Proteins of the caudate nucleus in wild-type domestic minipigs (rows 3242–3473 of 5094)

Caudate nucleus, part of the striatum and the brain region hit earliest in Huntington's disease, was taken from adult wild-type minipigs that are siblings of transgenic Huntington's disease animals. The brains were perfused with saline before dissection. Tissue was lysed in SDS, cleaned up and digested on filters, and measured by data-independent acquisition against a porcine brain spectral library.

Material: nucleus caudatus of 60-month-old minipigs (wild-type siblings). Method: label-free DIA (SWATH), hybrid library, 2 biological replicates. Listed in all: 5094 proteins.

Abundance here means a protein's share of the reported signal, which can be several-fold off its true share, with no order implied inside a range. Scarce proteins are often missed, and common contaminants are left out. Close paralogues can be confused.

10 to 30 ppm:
Gene,Protein
A0A287AJS8,
A0A287AWY3,
A0A5G2QZ25,
A0A8W4F774,Small ribosomal subunit protein uS14
A0A8W4F8S1,40S ribosomal protein S27
A0A8W4FJA1,Ig-like domain-containing protein
A0A8W4FP59,
ABCB7,"Iron-sulfur clusters transporter ABCB7, mitochondrial"
ACAD11,Acyl-CoA dehydrogenase family member 11
ACE,Angiotensin-converting enzyme
ACIN1,Apoptotic chromatin condensation inducer 1
ADAM11,ADAM metallopeptidase domain 11
ADHFE1,"Hydroxyacid-oxoacid transhydrogenase, mitochondrial"
ADI1,Acireductone dioxygenase
ADRM1,Proteasomal ubiquitin receptor ADRM1
ADSL,Adenylosuccinate lyase
ALPL,Alkaline phosphatase
AP1S2,AP complex subunit sigma
API5,Apoptosis inhibitor 5
APLP2,Amyloid beta precursor like protein 2
ARHGEF11,Rho guanine nucleotide exchange factor 11
ARPC1B,Actin-related protein 2/3 complex subunit
ARSA,Arylsulfatase A
ASNS,Asparagine synthetase [glutamine-hydrolyzing]
ATG16L1,Autophagy related 16 like 1
ATG4B,Cysteine protease
ATG5,Autophagy protein 5
ATG9A,Autophagy-related protein 9
BCAM,Basal cell adhesion molecule
BCKDK,Protein-serine/threonine kinase
BCLAF1,BCL2 associated transcription factor 1
BROX,BRO1 domain-containing protein BROX
BSCL2,Seipin
C1R,Complement C1r subcomponent
C4A,Complement C4A (Rodgers blood group)
CCDC177,Coiled-coil domain containing 177
CCDC92,Coiled-coil domain containing 92
CD46,Membrane cofactor protein
CDH4,Cadherin-4
CDH6,Cadherin-6
CELF1,CUGBP Elav-like family member 1
CHAT,Choline O-acetyltransferase
CHM,Rab proteins geranylgeranyltransferase component A
CHN2,Beta-chimaerin
CIAO1,Probable cytosolic iron-sulfur protein assembly protein CIAO1
CIRBP,Cold-inducible RNA-binding protein
CKAP4,Cytoskeleton associated protein 4
CNNM1,Metal transporter
COX20,"Cytochrome c oxidase assembly protein COX20, mitochondrial"
CPSF3,Cleavage and polyadenylation specificity factor subunit 3
CRPPA,D-ribitol-5-phosphate cytidylyltransferase
CSNK1G3,non-specific serine/threonine protein kinase
CYGB,Cytoglobin
DDRGK1,DDRGK domain-containing protein 1
DES,Desmin
DIABLO,Diablo IAP-binding mitochondrial protein
DIRAS3,DIRAS family GTPase 3
DNAJB11,DnaJ homolog subfamily B member 11
DOCK11,Dedicator of cytokinesis 11
DOCK7,Dedicator of cytokinesis 7
DPH5,diphthine methyl ester synthase
DTX3,E3 ubiquitin-protein ligase
DYNLL1,Dynein light chain
EGLN1,hypoxia-inducible factor-proline dioxygenase
EHBP1,EH domain binding protein 1
EIF2AK2,"Interferon-induced, double-stranded RNA-activated protein kinase"
EIF2S3,Eukaryotic translation initiation factor 2 subunit 3
EIF3K,Eukaryotic translation initiation factor 3 subunit K
ELFN2,Extracellular leucine rich repeat and fibronectin type III domain containing 2
EMC2,ER membrane protein complex subunit 2
EMC7,Endoplasmic reticulum membrane protein complex subunit 7
ERC1,ELKS/RAB6-interacting/CAST family member 1
F1RSR1,
F1SIG6,
F8A1,40-kDa huntingtin-associated protein
FAF1,FAS-associated factor 1
FAIM2,Protein lifeguard 2
FAM114A1,Family with sequence similarity 114 member A1
FAM131B,Family with sequence similarity 131 member B
FGG,Fibrinogen gamma chain
FIBP,Acidic fibroblast growth factor intracellular-binding protein isoform b
FKBP15,peptidylprolyl isomerase
FKBP5,peptidylprolyl isomerase
FNTB,Protein farnesyltransferase subunit beta
FOCAD,Focadhesin
FUNDC2,FUN14 domain-containing protein 2
GAA,Lysosomal alpha-glucosidase
GAB1,GRB2 associated binding protein 1
GABRG2,Gamma-aminobutyric acid receptor subunit gamma-2
GALK2,N-acetylgalactosamine kinase
GGA2,"Golgi associated, gamma adaptin ear containing, ARF binding protein 2"
GJB6,Gap junction protein
GLMN,"Glomulin, FKBP associated protein"
GM2A,Ganglioside GM2 activator
GMPPA,Mannose-1-phosphate guanylyltransferase regulatory subunit alpha
GNG4,Guanine nucleotide-binding protein subunit gamma
GNS,N-acetylglucosamine-6-sulfatase
HDAC2,Histone deacetylase 2
HDAC6,Protein deacetylase HDAC6
HMGB3,High mobility group protein B3
HOMER3,Homer protein homolog 3
HP,Haptoglobin
IGSF11,Immunoglobulin superfamily member 11
IPO4,Importin 4
ITGA7,Integrin alpha-7
ITIH4,Inter-alpha-trypsin inhibitor heavy chain 4
Jup,Junction plakoglobin
KBTBD3,Kelch repeat and BTB domain containing 3
KCNJ4,Inward rectifier potassium channel 4
LANCL3,LanC-like protein 3
LARS2,leucine--tRNA ligase
LETMD1,LETM1 domain containing 1
LGALS3,Galectin
LIN7B,Protein lin-7 homolog
LIPA,Lipase
LMAN1,"Lectin, mannose binding 1"
LOC110259265,Uncharacterized protein
LOC110261043,Ig-like domain-containing protein
LRRC8B,Leucine rich repeat containing 8 VRAC subunit B
LSM7,U6 snRNA-associated Sm-like protein LSm7
LYPD1,LY6/PLAUR domain containing 1
LYPLAL1,Lysophospholipase-like protein 1
LYSMD2,LysM and putative peptidoglycan-binding domain-containing protein 2
MAP2K7,Dual specificity mitogen-activated protein kinase kinase 7
MARK3,MAP/microtubule affinity-regulating kinase 3
MAST3,non-specific serine/threonine protein kinase
MOB1A,MOB kinase activator 1A
MPC1,Mitochondrial pyruvate carrier
MPP3,MAGUK p55 subfamily member 3
MRPL11,Large ribosomal subunit protein uL11m
MRPL3,Large ribosomal subunit protein uL3m
MSI1,RNA-binding protein Musashi homolog 1
MTURN,Maturin
NAAA,N-acylethanolamine-hydrolyzing acid amidase
NAT8L,N-acetylaspartate synthetase
NAV1,Neuron navigator 1
NDUFAF7,Protein arginine methyltransferase NDUFAF7
NEK9,Serine/threonine-protein kinase Nek9
NEMF,Ribosome quality control complex subunit NEMF
NIBAN2,Niban apoptosis regulator 2
NLGN1,Neuroligin 1
NMD3,60S ribosomal export protein NMD3
NOVA2,NOVA alternative splicing regulator 2
NT5C3A,5'-nucleotidase
NTAQ1,Protein N-terminal glutamine amidohydrolase
NTRK3,NT-3 growth factor receptor
NUMB,Protein numb homolog
NXN,Nucleoredoxin
PCBP3,Poly(rC) binding protein 3
PCNP,PEST proteolytic signal-containing nuclear protein
PDCL,Phosducin-like protein
PDF,Peptide deformylase
PDZD11,PDZ domain-containing protein 11
PEF1,Peflin
PFKFB2,"6-phosphofructo-2-kinase/fructose-2,6-bisphosphatase 2"
PHKA1,Phosphorylase b kinase regulatory subunit
PKN1,Serine/threonine-protein kinase N1
PLEKHA6,Pleckstrin homology domain containing A6
POLR2A,DNA-directed RNA polymerase subunit
PPIH,Peptidyl-prolyl cis-trans isomerase
PPP6R2,Protein phosphatase 6 regulatory subunit 2
PREB,Prolactin regulatory element-binding protein
PRRC2C,Proline rich coiled-coil 2C
PSMG4,Proteasome assembly chaperone 4
PTN,Pleiotrophin
RAB23,Ras-related protein Rab-23
RABIF,Guanine nucleotide exchange factor MSS4
RANBP2,E3 SUMO-protein ligase RanBP2
RB1CC1,RB1-inducible coiled-coil protein 1
RETREG2,Reticulophagy regulator family member 2
RGS17,Regulator of G-protein signaling 17
RGS8,Regulator of G-protein signaling 8
RHPN2,Rhophilin-2
RNASEK,Ribonuclease K
RNF141,RING finger protein 141
RNPEP,Aminopeptidase B
RPA3,Replication protein A 14 kDa subunit
RPS24,40S ribosomal protein S24
RPS6KA3,Ribosomal protein S6 kinase
SART3,"Spliceosome associated factor 3, U4/U6 recycling protein"
SCG5,Neuroendocrine protein 7B2
SCN1B,Sodium channel regulatory subunit beta-1
SCN3B,Sodium channel regulatory subunit beta-3
SETD3,protein-histidine N-methyltransferase
SH2D5,SH2 domain-containing protein 5
SLC25A42,Mitochondrial coenzyme A transporter SLC25A42
SLC30A1,Solute carrier family 30 member 1
SLC7A8,Large neutral amino acids transporter small subunit 2
SLC9A7,Sodium/hydrogen exchanger
SLMAP,Sarcolemmal membrane-associated protein
SMU1,WD40 repeat-containing protein SMU1
SNAP23,Synaptosomal-associated protein
SNAP29,Synaptosomal-associated protein 29
SNRPA,U1 small nuclear ribonucleoprotein A
SNX18,Sorting nexin 18
SNX30,Sorting nexin-30
SPON1,Spondin-1
SQSTM1,Sequestosome-1
SSR1,Translocon-associated protein subunit alpha
SSR4,Translocon-associated protein subunit delta
STAT5A,Signal transducer and activator of transcription 5A
STK11,Serine/threonine-protein kinase STK11
SYNJ2BP,Synaptojanin-2-binding protein
SYT3,Synaptotagmin 3
TAMM41,"Phosphatidate cytidylyltransferase, mitochondrial"
TENM4,Teneurin-4
THRAP3,Thyroid hormone receptor-associated protein 3
TIMM21,Mitochondrial import inner membrane translocase subunit Tim21
TM9SF2,Transmembrane 9 superfamily member
TMEM106B,Transmembrane protein 106B
TMLHE,"Trimethyllysine dioxygenase, mitochondrial"
TRAPPC12,Trafficking protein particle complex subunit 12
TTBK1,non-specific serine/threonine protein kinase
TTC9,Tetratricopeptide repeat protein 9A
TTR,Transthyretin
TXLNA,Taxilin alpha
TXN2,"Thioredoxin, mitochondrial"
UBFD1,Ubiquitin domain-containing protein UBFD1
UPRT,Uracil phosphoribosyltransferase homolog
UQCC2,Mitochondrial nucleoid factor 1
USP47,Ubiquitin carboxyl-terminal hydrolase 47
VAMP7,Vesicle associated membrane protein 7
VKORC1,vitamin-K-epoxide reductase (warfarin-sensitive)
VKORC1L1,vitamin-K-epoxide reductase (warfarin-sensitive)
VTI1B,Vesicle transport through interaction with t-SNAREs homolog 1B
WDR91,WD repeat-containing protein 91

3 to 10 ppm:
Gene name,Name
BMPR2,Bone morphogenetic protein receptor type-2
GRM1,Metabotropic glutamate receptor 1
LPCAT1,Lysophosphatidylcholine acyltransferase 1
SAFB,Scaffold attachment factor B
TENM2,Teneurin-2
TIAL1,Nucleolysin TIAR